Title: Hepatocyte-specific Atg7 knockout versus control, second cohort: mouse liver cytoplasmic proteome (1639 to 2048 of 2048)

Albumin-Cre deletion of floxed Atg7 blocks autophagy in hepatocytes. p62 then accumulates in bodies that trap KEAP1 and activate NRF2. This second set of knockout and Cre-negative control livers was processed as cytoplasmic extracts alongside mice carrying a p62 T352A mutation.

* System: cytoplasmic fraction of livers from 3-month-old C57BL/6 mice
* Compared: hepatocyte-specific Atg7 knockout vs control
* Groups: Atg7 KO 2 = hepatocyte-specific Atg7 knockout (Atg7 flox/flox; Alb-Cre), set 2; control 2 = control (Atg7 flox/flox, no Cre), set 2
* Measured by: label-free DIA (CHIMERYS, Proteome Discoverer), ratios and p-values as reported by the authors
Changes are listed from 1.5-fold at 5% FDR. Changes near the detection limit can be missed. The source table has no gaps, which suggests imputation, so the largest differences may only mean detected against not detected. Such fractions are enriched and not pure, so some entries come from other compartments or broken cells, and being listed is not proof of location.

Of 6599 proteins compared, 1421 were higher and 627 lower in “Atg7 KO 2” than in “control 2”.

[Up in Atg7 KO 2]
* Lcp1	2.1-fold, q=7e-06
* Rragc	2.1-fold, q=0.007
* Trip6	2.1-fold, q=0.02
* Rab3gap1	2.1-fold, q=6e-05
* Arf4	2.1-fold, q=5e-05
* Rnf7	2.1-fold, q=0.003
* Preb	2.1-fold, q=9e-05
* Aldh1b1	2.1-fold, q=0.02
* Pip4k2c	2.1-fold, q=0.02
* Atp6v1a	2.1-fold, q=6e-05
* Eps8l2	2.1-fold, q=0.04
* Pum2	2.1-fold, q=0.01
* Ipo5	2.1-fold, q=3e-05
* Lpl	2.1-fold, q=0.02
* Babam2	2.1-fold, q=0.0006
* H6pd	2.1-fold, q=1e-05
* Ankrd28	2.1-fold, q=0.03
* Ganab	2.1-fold, q=8e-06
* Xdh	2.1-fold, q=2e-06
* Psmg2	2.1-fold, q=0.0002
* Alcam	2.1-fold, q=0.002
* Adamtsl2	2.1-fold, q=0.04
* Lmf2	2.1-fold, q=0.02
* Pfdn2	2.1-fold, q=1e-05
* Reep3	2.1-fold, q=0.0008
* Iyd	2.1-fold, q=0.0001
* Lpgat1	2.1-fold, q=0.01
* Gbe1	2.1-fold, q=4e-05
* Tomm34	2.1-fold, q=0.03
* Zpr1	2.1-fold, q=9e-06
* Pex16	2.1-fold, q=0.0004
* Snap29	2.1-fold, q=0.0005
* Snx18	2.1-fold, q=0.007
* Ifi35	2.1-fold, q=0.0004
* Mtmr3	2.1-fold, q=0.02
* Dhcr7	2.1-fold, q=0.02
* Appl1	2.1-fold, q=7e-06
* Abhd5	2.1-fold, q=0.02
* Ubxn4	2.1-fold, q=2e-05
* Fam114a2	2.1-fold, q=4e-05
* Mpdu1	2-fold, q=4e-06
* Atic	2-fold, q=5e-06
* Arfgap1	2-fold, q=0.0003
* Arl8a	2-fold, q=0.006
* Ipo7	2-fold, q=2e-06
* Yif1a	2-fold, q=4e-05
* Tpd52l2	2-fold, q=0.006
* Ppcs	2-fold, q=2e-07
* Prkcsh	2-fold, q=8e-06
* Akap13	2-fold, q=0.01
* Ppp4r1	2-fold, q=4e-05
* Stx5	2-fold, q=0.002
* Pxmp4	2-fold, q=0.0002
* Gnpat	2-fold, q=0.007
* Ppp2r2a	2-fold, q=2e-05
* Galnt1	2-fold, q=0.02
* Tvp23b	2-fold, q=0.008
* Ubfd1	2-fold, q=0.0002
* Brox	2-fold, q=0.0005
* Cttn	2-fold, q=5e-05
* Abhd16a	2-fold, q=0.0002
* Jagn1	2-fold, q=0.0004
* Acbd5	2-fold, q=0.002
* Gla	2-fold, q=0.008
* Lamtor3	2-fold, q=0.006
* Arhgdia	2-fold, q=0.0002
* Sar1b	2-fold, q=6e-06
* Isca2	2-fold, q=0.03
* Dnajb12	2-fold, q=0.0002
* Cfl1	2-fold, q=1e-05
* Trim65	2-fold, q=0.04
* Plpp6	2-fold, q=0.002
* Adsl	2-fold, q=0.0004
* Pin1	2-fold, q=0.003
* Asph	2-fold, q=4e-05
* Esyt2	2-fold, q=0.03
* Dennd4c	2-fold, q=0.006
* Selenot	2-fold, q=4e-07
* Stx18	2-fold, q=0.03
* Alg2	2-fold, q=2e-06
* Cog4	2-fold, q=0.002
* Mocos	2-fold, q=0.01
* Myo5b	2-fold, q=0.009
* Bri3bp	2-fold, q=0.006
* Rictor	2-fold, q=0.006
* Wdr11	2-fold, q=0.003
* Abracl	2-fold, q=0.005
* Bola2	2-fold, q=4e-05
* Ythdf1	2-fold, q=0.007
* Galnt2	2-fold, q=0.004
* Prdx3	2-fold, q=9e-06
* Nceh1	2-fold, q=0.002
* Trmt10a	2-fold, q=0.004
* Xpo4	2-fold, q=0.05
* Asah1	2-fold, q=0.003
* Ehhadh	2-fold, q=0.002
* Txnl1	2-fold, q=4e-07
* Degs1	2-fold, q=0.004
* Dync1li1	2-fold, q=0.0001
* Bcap31	1.9-fold, q=4e-05
* Itih2	1.9-fold, q=0.01
* Gpn2	1.9-fold, q=0.05
* Pkn2	1.9-fold, q=0.04
* Mospd2	1.9-fold, q=0.0001
* Rpa2	1.9-fold, q=0.03
* Use1	1.9-fold, q=5e-05
* Ube2v2	1.9-fold, q=4e-06
* Ivns1abp	1.9-fold, q=0.002
* Gsk3a	1.9-fold, q=0.008
* Tm9sf4	1.9-fold, q=0.0006
* Actr10	1.9-fold, q=0.001
* Snx4	1.9-fold, q=0.0002
* Casp3	1.9-fold, q=0.0002
* Pde3b	1.9-fold, q=4e-05
* Psmg1	1.9-fold, q=0.005
* Apoa1	1.9-fold, q=0.003
* Atxn10	1.9-fold, q=1e-05
* Rheb	1.9-fold, q=3e-05
* Cyb5r3	1.9-fold, q=0.0009
* Uba3	1.9-fold, q=3e-06
* Ppfibp2	1.9-fold, q=0.03
* Pcmt1	1.9-fold, q=2e-05
* Tkt	1.9-fold, q=8e-05
* Pfkl	1.9-fold, q=0.0004
* H2-Q10	1.9-fold, q=0.0001
* Pcyox1	1.9-fold, q=4e-05
* Nae1	1.9-fold, q=3e-05
* Irgm1	1.9-fold, q=0.01
* Ahcyl1	1.9-fold, q=6e-07
* Arhgap17	1.9-fold, q=0.002
* Nap1l4	1.9-fold, q=0.0002
* Rnpep	1.9-fold, q=0.0002
* Sh3glb2	1.9-fold, q=0.02
* Tsg101	1.9-fold, q=4e-05
* Impa1	1.9-fold, q=6e-05
* Casp7	1.9-fold, q=0.04
* Tmed4	1.9-fold, q=6e-05
* Fmo5	1.9-fold, q=0.02
* Stk4	1.9-fold, q=0.0005
* Gpr89	1.9-fold, q=0.001
* Vps33a	1.9-fold, q=0.002
* Rps27a	1.9-fold, q=9e-06
* Babam1	1.9-fold, q=0.05
* Nudcd2	1.9-fold, q=3e-06
* Ambp	1.9-fold, q=4e-05
* Zw10	1.9-fold, q=0.001
* Cad	1.9-fold, q=0.01
* Atp6v1g1	1.9-fold, q=0.006
* Abraxas2	1.9-fold, q=0.001
* Plekhf1	1.9-fold, q=0.02
* Cnpy3	1.9-fold, q=0.003
* Heatr5a	1.9-fold, q=0.02
* Dnaja2	1.9-fold, q=9e-05
* Klc4	1.9-fold, q=1e-05
* Nudcd3	1.9-fold, q=0.003
* Creld1	1.9-fold, q=0.001
* B2m	1.9-fold, q=0.003
* Tmed2	1.9-fold, q=0.03
* Flii	1.9-fold, q=0.0007
* Btd	1.9-fold, q=0.004
* Spag7	1.9-fold, q=0.03
* Dhrs7b	1.9-fold, q=0.001
* Atp6v1b2	1.9-fold, q=0.0008
* Psmb4	1.9-fold, q=5e-07
* Cept1	1.9-fold, q=0.002
* Mms19	1.9-fold, q=0.004
* Tmem129	1.9-fold, q=0.0003
* Bag3	1.9-fold, q=0.004
* Mcrip2	1.9-fold, q=0.002
* Cyb5a	1.9-fold, q=2e-05
* Clic1	1.9-fold, q=0.02
* Eml2	1.8-fold, q=0.04
* Lamtor2	1.8-fold, q=0.009
* Kif5b	1.8-fold, q=5e-05
* Nudt19	1.8-fold, q=7e-05
* Usp14	1.8-fold, q=3e-06
* Ufsp2	1.8-fold, q=0.002
* Ahsa2	1.8-fold, q=0.01
* Dbnl	1.8-fold, q=0.003
* Atp13a1	1.8-fold, q=0.001
* Fscn1	1.8-fold, q=0.005
* Tbc1d22a	1.8-fold, q=0.0006
* Gapdh	1.8-fold, q=4e-06
* Bnip1	1.8-fold, q=8e-05
* Ruvbl1	1.8-fold, q=0.002
* Pomp	1.8-fold, q=0.01
* Abcd1	1.8-fold, q=0.02
* Ciao3	1.8-fold, q=0.001
* Serpind1	1.8-fold, q=0.0003
* Golga5	1.8-fold, q=0.005
* Rdh14	1.8-fold, q=0.0006
* Slc35b1	1.8-fold, q=0.04
* Rab18	1.8-fold, q=1e-05
* Cdk5	1.8-fold, q=3e-06
* Ppid	1.8-fold, q=0.0005
* Arpc1b	1.8-fold, q=0.005
* Acbd3	1.8-fold, q=0.0004
* Map2k4	1.8-fold, q=0.0001
* Arap1	1.8-fold, q=0.03
* Ube3c	1.8-fold, q=0.003
* Psma1	1.8-fold, q=6e-05
* Gfpt1	1.8-fold, q=0.0002
* Psma7	1.8-fold, q=3e-06
* Ctsd	1.8-fold, q=5e-05
* Fam91a1	1.8-fold, q=0.0005
* Usp5	1.8-fold, q=8e-07
* Exosc6	1.8-fold, q=0.01
* Psma3	1.8-fold, q=4e-07
* Trip10	1.8-fold, q=0.04
* Hint3	1.8-fold, q=9e-06
* Ube2f	1.8-fold, q=9e-05
* Akr1b8	1.8-fold, q=0.02
* Acsl5	1.8-fold, q=0.002
* Ufd1	1.8-fold, q=4e-05
* Tpm3	1.8-fold, q=0.008
* Pald1	1.8-fold, q=0.03
* Trappc13	1.8-fold, q=0.01
* Pfn1	1.8-fold, q=2e-05
* Ripk1	1.8-fold, q=0.04
* Sec22b	1.8-fold, q=0.002
* Atp7b	1.8-fold, q=0.04
* Mif	1.8-fold, q=0.0003
* Rab32	1.8-fold, q=8e-05
* Atp6v1e1	1.8-fold, q=0.0007
* Chkb	1.8-fold, q=0.01
* Gsdmd	1.8-fold, q=0.0009
* Fmo1	1.8-fold, q=0.05
* Strn	1.8-fold, q=0.006
* Wdr26	1.8-fold, q=0.02
* Ciao1	1.8-fold, q=4e-05
* Lrba	1.8-fold, q=0.002
* Ube4b	1.8-fold, q=0.005
* Coq7	1.8-fold, q=0.0003
* Smad2	1.8-fold, q=0.002
* Sirt2	1.8-fold, q=2e-06
* Tmed5	1.8-fold, q=9e-05
* Tmx2	1.8-fold, q=0.009
* Cfb	1.8-fold, q=0.005
* Ppif	1.8-fold, q=8e-05
* Psma5	1.8-fold, q=1e-06
* Ctu1	1.8-fold, q=0.005
* Psma2	1.8-fold, q=6e-07
* Psmb3	1.8-fold, q=9e-08
* Hsd17b7	1.8-fold, q=0.01
* Q99KU6 Bombesin receptor-activated protein C6orf89 homolog	1.8-fold, q=0.002
* Ubxn1	1.8-fold, q=0.0003
* Uba2	1.8-fold, q=0.03
* Aip	1.8-fold, q=0.005
* Trappc1	1.8-fold, q=0.004
* Cpne3	1.8-fold, q=1e-05
* Gdpgp1	1.8-fold, q=0.003
* Cyfip1	1.8-fold, q=0.002
* Dpm1	1.7-fold, q=0.006
* Psma4	1.7-fold, q=7e-07
* Rela	1.7-fold, q=0.005
* Mat2b	1.7-fold, q=8e-05
* Scfd1	1.7-fold, q=1e-05
* Naa25	1.7-fold, q=0.0004
* Fabp4	1.7-fold, q=0.003
* Eif2ak2	1.7-fold, q=0.02
* Nln	1.7-fold, q=0.02
* Dctn4	1.7-fold, q=0.02
* Ift25	1.7-fold, q=0.02
* Ruvbl2	1.7-fold, q=0.01
* Necap1	1.7-fold, q=0.005
* Tbcc	1.7-fold, q=0.02
* Washc5	1.7-fold, q=0.02
* Ube4a	1.7-fold, q=0.0002
* Flnb	1.7-fold, q=0.001
* Ecpas	1.7-fold, q=0.0001
* Coa7	1.7-fold, q=2e-06
* Tmed10	1.7-fold, q=0.001
* Scyl3	1.7-fold, q=0.003
* Scfd2	1.7-fold, q=2e-06
* Faf2	1.7-fold, q=0.0004
* Rab5c	1.7-fold, q=9e-05
* Nutf2	1.7-fold, q=0.001
* Glrx3	1.7-fold, q=0.002
* Psmb1	1.7-fold, q=2e-06
* Txndc17	1.7-fold, q=0.002
* Lamtor5	1.7-fold, q=0.02
* Txndc9	1.7-fold, q=0.04
* Ptpra	1.7-fold, q=0.03
* Dolk	1.7-fold, q=0.002
* Chchd5	1.7-fold, q=9e-05
* Polrmt	1.7-fold, q=0.05
* Slc25a40	1.7-fold, q=0.03
* Usp15	1.7-fold, q=0.002
* Prkaa2	1.7-fold, q=0.004
* Lman1	1.7-fold, q=7e-05
* Txndc5	1.7-fold, q=0.0004
* Rpl37	1.7-fold, q=0.03
* Atp6v1d	1.7-fold, q=0.004
* Itpa	1.7-fold, q=7e-05
* Rptor	1.7-fold, q=0.01
* Smyd5	1.7-fold, q=0.0007
* Psma6	1.7-fold, q=3e-06
* Wdr91	1.7-fold, q=0.03
* Parp9	1.7-fold, q=0.01
* Dstn	1.7-fold, q=0.0002
* Psmb2	1.7-fold, q=7e-06
* Gps1	1.7-fold, q=1e-05
* Vapa	1.7-fold, q=0.0002
* Vma22	1.7-fold, q=0.0008
* Sgpl1	1.7-fold, q=0.04
* Actbl2	1.7-fold, q=0.02
* Ubr4	1.7-fold, q=9e-05
* Kpnb1	1.7-fold, q=2e-05
* Ttr	1.7-fold, q=0.001
* Atp2b4	1.7-fold, q=0.03
* Q9CYI0 Protein Njmu-R1	1.7-fold, q=0.03
* Tut7	1.7-fold, q=0.005
* Cdc42	1.7-fold, q=0.007
* Wdr45	1.7-fold, q=0.03
* Aldoa	1.7-fold, q=7e-05
* Gabarapl1	1.6-fold, q=0.01
* Ppme1	1.6-fold, q=0.004
* Aldoc	1.6-fold, q=0.01
* Lrrc47	1.6-fold, q=4e-05
* Arhgef1	1.6-fold, q=0.007
* Mfsd3	1.6-fold, q=0.03
* Ccdc93	1.6-fold, q=0.002
* Ggps1	1.6-fold, q=0.04
* Ergic1	1.6-fold, q=0.04
* Oplah	1.6-fold, q=7e-05
* Trappc4	1.6-fold, q=0.01
* Vapb	1.6-fold, q=0.0001
* Decr2	1.6-fold, q=0.001
* Klhdc4	1.6-fold, q=0.0004
* Vars1	1.6-fold, q=4e-06
* Ppm1f	1.6-fold, q=0.0009
* Gyg1	1.6-fold, q=0.02
* P4hb	1.6-fold, q=2e-05
* Ranbp1	1.6-fold, q=0.0008
* Dnajc16	1.6-fold, q=0.05
* Ube2g2	1.6-fold, q=3e-05
* Tkfc	1.6-fold, q=0.001
* Cyp2d10	1.6-fold, q=0.006
* Pdia3	1.6-fold, q=0.0003
* Retreg2	1.6-fold, q=0.001
* Tmed9	1.6-fold, q=0.007
* Crbn	1.6-fold, q=0.05
* Hs1bp3	1.6-fold, q=0.02
* Rer1	1.6-fold, q=7e-06
* Acaa1a	1.6-fold, q=0.006
* Wars1	1.6-fold, q=0.0002
* L3hypdh	1.6-fold, q=0.004
* Psmd7	1.6-fold, q=4e-07
* Diablo	1.6-fold, q=0.03
* Dctn2	1.6-fold, q=0.001
* Dync1i2	1.6-fold, q=0.008
* Ubxn6	1.6-fold, q=0.02
* Cideb	1.6-fold, q=0.02
* Ppib	1.6-fold, q=0.008
* Fkbp2	1.6-fold, q=1e-05
* Huwe1	1.6-fold, q=0.003
* Ddc	1.6-fold, q=0.0007
* Man2c1	1.6-fold, q=0.03
* Dmac2l	1.6-fold, q=0.04
* Arf5	1.6-fold, q=5e-05
* Erp44	1.6-fold, q=0.02
* Pde12	1.6-fold, q=0.006
* Actb	1.6-fold, q=0.002
* Rnh1	1.6-fold, q=0.0001
* Pdia6	1.6-fold, q=0.03
* Ppia	1.6-fold, q=4e-05
* Atxn2l	1.6-fold, q=0.04
* Pgm1	1.6-fold, q=3e-05
* Tln1	1.6-fold, q=0.01
* Pdap1	1.6-fold, q=6e-07
* Chuk	1.6-fold, q=0.002
* Amacr	1.6-fold, q=0.004
* Tmem245	1.6-fold, q=0.006
* Psmd12	1.6-fold, q=1e-06
* Prdx1	1.6-fold, q=8e-05
* Aldh1a1	1.6-fold, q=0.004
* Osbp	1.6-fold, q=0.002
* Nsf	1.6-fold, q=0.0004
* Sirt5	1.6-fold, q=0.002
* Pdia4	1.6-fold, q=0.0007
* Rab11b	1.6-fold, q=0.0006
* Emd	1.6-fold, q=0.01
* Psmd13	1.6-fold, q=2e-06
* Sdsl	1.6-fold, q=0.002
* Stip1	1.5-fold, q=0.008
* Nucb1	1.5-fold, q=0.004
* Cog2	1.5-fold, q=0.04
* Ptpn6	1.5-fold, q=0.02
* Cops8	1.5-fold, q=0.0001
* Actr1a	1.5-fold, q=0.005
* Ppp1r7	1.5-fold, q=0.004
* Nisch	1.5-fold, q=0.01
* Eno1	1.5-fold, q=0.0002
* Nadsyn1	1.5-fold, q=0.001
* Mob1b	1.5-fold, q=0.01
* Skp1	1.5-fold, q=0.0006
* Napa	1.5-fold, q=0.0004
* Psmd11	1.5-fold, q=1e-06
* Sec23ip	1.5-fold, q=0.0004
* Thnsl2	1.5-fold, q=0.002
* Snx1	1.5-fold, q=0.04
* Trappc5	1.5-fold, q=0.02
* Coq8b	1.5-fold, q=0.009
* Aimp1	1.5-fold, q=0.001
* Spr	1.5-fold, q=2e-05
* Fbxo22	1.5-fold, q=0.01
* Park7	1.5-fold, q=0.0004
* Tuba1a	1.5-fold, q=0.0009
* Map4k5	1.5-fold, q=0.04
* Taldo1	1.5-fold, q=0.0006